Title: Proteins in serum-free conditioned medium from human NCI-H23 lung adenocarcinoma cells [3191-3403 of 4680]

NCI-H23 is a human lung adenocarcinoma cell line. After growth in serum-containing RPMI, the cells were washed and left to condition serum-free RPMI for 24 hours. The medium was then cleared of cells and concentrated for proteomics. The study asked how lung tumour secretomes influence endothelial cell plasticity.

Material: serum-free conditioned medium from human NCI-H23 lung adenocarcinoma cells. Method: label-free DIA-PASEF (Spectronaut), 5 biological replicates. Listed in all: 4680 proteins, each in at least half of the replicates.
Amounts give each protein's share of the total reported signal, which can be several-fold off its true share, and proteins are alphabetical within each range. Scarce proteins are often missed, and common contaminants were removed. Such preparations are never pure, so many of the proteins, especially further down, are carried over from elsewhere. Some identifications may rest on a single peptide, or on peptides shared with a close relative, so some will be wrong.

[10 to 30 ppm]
AACS (Acetoacetyl-CoA synthetase); ACAD9 (Complex I assembly factor ACAD9, mitochondrial); ACP2 (Lysosomal acid phosphatase); ACSL3 (Fatty acid CoA ligase Acsl3); ADAMTS13 (A disintegrin and metalloproteinase with thrombospondin motifs 13); ADAMTSL4 (ADAMTS-like protein 4); AKR1C3 (Aldo-keto reductase family 1 member C3); ALDH7A1 (Alpha-aminoadipic semialdehyde dehydrogenase); ANKHD1 (Ankyrin repeat and KH domain-containing protein 1); ANKMY2 (Ankyrin repeat and MYND domain-containing protein 2); ANKRD28 (Serine/threonine-protein phosphatase 6 regulatory ankyrin repeat subunit A); AP1G2 (AP-1 complex subunit gamma-like 2); AP3M1 (AP-3 complex subunit mu-1); ARHGAP5 (Rho GTPase-activating protein 5); ARHGEF5 (Rho guanine nucleotide exchange factor 5); ATP5PO (ATP synthase peripheral stalk subunit OSCP, mitochondrial); AZGP1 (Zinc-alpha-2-glycoprotein); BAG4 (BAG family molecular chaperone regulator 4); BAZ1B (Tyrosine-protein kinase BAZ1B); BCAR1 (Breast cancer anti-estrogen resistance protein 1).
BCL7C (B-cell CLL/lymphoma 7 protein family member C); BCR (Breakpoint cluster region protein); BMS1 (Ribosome biogenesis protein BMS1 homolog); BRD2 (Bromodomain-containing protein 2); BTN2A1/BTN2A2 (Butyrophilin subfamily 2 member A1); C11orf98 (Uncharacterized protein C11orf98); C1GALT1C1 (C1GALT1-specific chaperone 1); CADM1 (Cell adhesion molecule 1); CADM4 (Cell adhesion molecule 4); CAMK2D (Calcium/calmodulin-dependent protein kinase type II subunit delta); CARS2 (Probable cysteine--tRNA ligase, mitochondrial); CBLL1 (E3 ubiquitin-protein ligase Hakai); CC2D1B (Coiled-coil and C2 domain-containing protein 1B); CCDC50 (Coiled-coil domain-containing protein 50); CCNH (Cyclin-H); CCNT1 (Cyclin-T1); CD81 (CD81 antigen); CDC26 (Anaphase-promoting complex subunit CDC26); CDC40 (Pre-mRNA-processing factor 17); CDK7 (Cyclin-dependent kinase 7).
CFAP65 (Cilia- and flagella-associated protein 65); CFH (Complement factor H); CHST3 (Carbohydrate sulfotransferase 3); CIT (Citron Rho-interacting kinase); CKS2 (Cyclin-dependent kinases regulatory subunit 2); CNOT10 (CCR4-NOT transcription complex subunit 10); CNOT2 (CCR4-NOT transcription complex subunit 2); COCH (Cochlin); COG5 (Conserved oligomeric Golgi complex subunit 5); COL4A6 (Collagen alpha-6(IV) chain); COMMD2 (COMM domain-containing protein 2); CPD (Carboxypeptidase D); CRLF2 (Cytokine receptor-like factor 2); CWF19L1 (CWF19-like protein 1); DENND10P1/DENND10 (Putative DENN domain-containing protein 10 B); DHRS4 (Dehydrogenase/reductase SDR family member 4); DIP2B (Disco-interacting protein 2 homolog B); DKK3 (Dickkopf-related protein 3); DLG1 (Disks large homolog 1); DNAJC3 (DnaJ homolog subfamily C member 3).
DRAP1 (Dr1-associated corepressor); EEFSEC (Selenocysteine-specific elongation factor); EFL1 (Elongation factor-like GTPase 1); EHD4 (EH domain-containing protein 4); EHMT1 (Histone-lysine N-methyltransferase EHMT1); ELMO2 (Engulfment and cell motility protein 2); ELOA (Elongin-A); ELP2 (Elongator complex protein 2); EPHX1 (Epoxide hydrolase 1); EPN3 (Epsin-3); ERBIN (Erbin); ERF (ETS domain-containing transcription factor ERF); EXOC7 (Exocyst complex component 7); FBXL18 (F-box/LRR-repeat protein 18); FNBP4 (Formin-binding protein 4); FSTL4 (Follistatin-related protein 4); FTSJ3 (pre-rRNA 2'-O-ribose RNA methyltransferase FTSJ3); GALT (Galactose-1-phosphate uridylyltransferase); GIGYF2 (GRB10-interacting GYF protein 2); GMPPA (Mannose-1-phosphate guanylyltransferase regulatory subunit alpha).
GNPTG (N-acetylglucosamine-1-phosphotransferase subunit gamma); GOSR2 (Golgi SNAP receptor complex member 2); GPATCH11 (G patch domain-containing protein 11); GPN2 (GPN-loop GTPase 2); GPRC5C (G-protein coupled receptor family C group 5 member C); GSK3B (Glycogen synthase kinase-3 beta); GYS1 (Glycogen [starch] synthase, muscle); H6PD (GDH/6PGL endoplasmic bifunctional protein); HEATR3 (HEAT repeat-containing protein 3); IDH3B (Isocitrate dehydrogenase [NAD] subunit beta, mitochondrial); ILK (Scaffold protein ILK); IRF2BP2 (Interferon regulatory factor 2-binding protein 2); ISY1 (Pre-mRNA-splicing factor ISY1 homolog); KCTD12 (BTB/POZ domain-containing protein KCTD12); KIF1B (Kinesin-like protein KIF1B); LARP7 (La-related protein 7); LIG3 (DNA ligase 3); LSM14B (Protein LSM14 homolog B); LTBP1 (Latent-transforming growth factor beta-binding protein 1); MAN1A1 (Mannosyl-oligosaccharide 1,2-alpha-mannosidase IA).
MANBA (Beta-mannosidase); MANEA (Glycoprotein endo-alpha-1,2-mannosidase); MAX (Protein max); MCEE (Methylmalonyl-CoA epimerase, mitochondrial); MDN1 (Midasin); MEAK7 (MTOR-associated protein MEAK7); MECP2 (Methyl-CpG-binding protein 2); MITD1 (MIT domain-containing protein 1); MLH1 (DNA mismatch repair protein Mlh1); MMS19 (MMS19 nucleotide excision repair protein homolog); MORC3 (MORC family CW-type zinc finger protein 3); MOV10 (Helicase MOV-10); MRPL1 (Large ribosomal subunit protein uL1m); MTA3 (Metastasis-associated protein MTA3); MYBBP1A (Myb-binding protein 1A); MYH14 (Myosin-14); MYL9 (Myosin regulatory light polypeptide 9); NCS1 (Neuronal calcium sensor 1); NDUFS4 (NADH dehydrogenase [ubiquinone] iron-sulfur protein 4, mitochondrial); NHP2 (H/ACA ribonucleoprotein complex subunit 2).
NMI (N-myc-interactor); NOC3L (Nucleolar complex protein 3 homolog); NOL6 (Nucleolar protein 6); NPTN (Neuroplastin); NUBP1 (Cytosolic Fe-S cluster assembly factor NUBP1); NUP35 (Nucleoporin NUP35); PAK4 (Serine/threonine-protein kinase PAK 4); PALLD (Palladin); PARD6B (Partitioning defective 6 homolog beta); PCDH1 (Protocadherin-1); PCDHGC3 (Protocadherin gamma-C3); PCM1 (Pericentriolar material 1 protein); PDE4B (3',5'-cyclic-AMP phosphodiesterase 4B); PDS5A (Sister chromatid cohesion protein PDS5 homolog A); PHGDH (D-3-phosphoglycerate dehydrogenase); PINX1 (PIN2/TERF1-interacting telomerase inhibitor 1); POLD1 (DNA polymerase delta catalytic subunit); POLR1B (DNA-directed RNA polymerase I subunit RPA2); POLR3F (DNA-directed RNA polymerase III subunit RPC6); POR (NADPH--cytochrome P450 reductase).
PPFIA1 (Liprin-alpha-1); PPP1R21 (Protein phosphatase 1 regulatory subunit 21); PRKAB1 (5'-AMP-activated protein kinase subunit beta-1); PRMT6 (Protein arginine N-methyltransferase 6); PRR14 (Proline-rich protein 14); PSEN1 (Presenilin-1); PTPN2 (Tyrosine-protein phosphatase non-receptor type 2); PYCR3 (Pyrroline-5-carboxylate reductase 3); RAD1 (Cell cycle checkpoint protein RAD1); RAI14 (Ankycorbin); RANBP9 (Ran-binding protein 9); RAP1GDS1 (Rap1 GTPase-GDP dissociation stimulator 1); RAVER1 (Ribonucleoprotein PTB-binding 1); RB1 (Retinoblastoma-associated protein); RBM7 (RNA-binding protein 7); RCL1 (RNA 3'-terminal phosphate cyclase-like protein); REEP5 (Receptor expression-enhancing protein 5); RMDN3 (Regulator of microtubule dynamics protein 3); RNASEH2B (Ribonuclease H2 subunit B); RNF7 (RING-box protein 2).
RPS27A (Ubiquitin-ribosomal protein eS31 fusion protein); RRAS2 (Ras-related protein R-Ras2); RRP12 (RRP12-like protein); RRP1B (Ribosomal RNA processing protein 1 homolog B); RWDD4 (RWD domain-containing protein 4); SCARB1 (Scavenger receptor class B member 1); SEC24B (Protein transport protein Sec24B); SERF2 (Small EDRK-rich factor 2); SERPINA3 (Alpha-1-antichymotrypsin); SERPINI1 (Neuroserpin); SF3B5 (Splicing factor 3B subunit 5); SH3PXD2B (SH3 and PX domain-containing protein 2B); SLAIN2 (SLAIN motif-containing protein 2); SLC16A2 (Monocarboxylate transporter 8); SLITRK6 (SLIT and NTRK-like protein 6); SMPDL3B (Acid sphingomyelinase-like phosphodiesterase 3b); SORBS3 (Vinexin); SRPK2 (SRSF protein kinase 2); SRRM1 (Serine/arginine repetitive matrix protein 1); SVIL (Supervillin).
TAB1 (TGF-beta-activated kinase 1 and MAP3K7-binding protein 1); THTPA (Thiamine-triphosphatase); THYN1 (Thymocyte nuclear protein 1); TM9SF2 (Transmembrane 9 superfamily member 2); TMED2 (Transmembrane emp24 domain-containing protein 2); TMEM266 (Transmembrane protein 266); TPMT (Thiopurine S-methyltransferase); TRAPPC2L (Trafficking protein particle complex subunit 2-like protein); TRAPPC6B (Trafficking protein particle complex subunit 6B); TTC5 (Tetratricopeptide repeat protein 5); TXLNG (Gamma-taxilin); UBQLN2 (Ubiquilin-2); UBR7 (Putative E3 ubiquitin-protein ligase UBR7); UCK2 (Uridine-cytidine kinase 2); UNK (RING finger protein unkempt homolog); USP47 (Ubiquitin carboxyl-terminal hydrolase 47); UTP15 (U3 small nucleolar RNA-associated protein 15 homolog); UTP3 (Something about silencing protein 10); VCAM1 (Vascular cell adhesion protein 1); VCAN (Versican core protein).
VPS26B (Vacuolar protein sorting-associated protein 26B); VTI1A (Vesicle transport through interaction with t-SNAREs homolog 1A); VWA1 (von Willebrand factor A domain-containing protein 1); WDR11 (WD repeat-containing protein 11); WDR3 (WD repeat-containing protein 3); XIAP (E3 ubiquitin-protein ligase XIAP); YBX2 (Y-box-binding protein 2); YES1 (Tyrosine-protein kinase Yes); ZC3H18 (Zinc finger CCCH domain-containing protein 18); ZDHHC5 (Palmitoyltransferase ZDHHC5); ZFAND1 (AN1-type zinc finger protein 1); ZNF185 (Zinc finger protein 185); ZWILCH (Protein zwilch homolog).